Eukaryotic translation initiation factor 5A (C6SY82), Glycine max

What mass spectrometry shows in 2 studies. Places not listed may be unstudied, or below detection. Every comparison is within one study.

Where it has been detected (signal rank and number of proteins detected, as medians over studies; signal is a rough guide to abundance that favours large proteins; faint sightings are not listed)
- seed: rank 1100 of 3500 (1 study)
- root: rank 3200 of 5500 (1 study)

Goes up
- roots including hypocotyl of 4-day-old soybean seedlings, flooding-tolerant mutant line; flooding (2 days) vs non-flooded, in mutant line: 1.7-fold (n=3)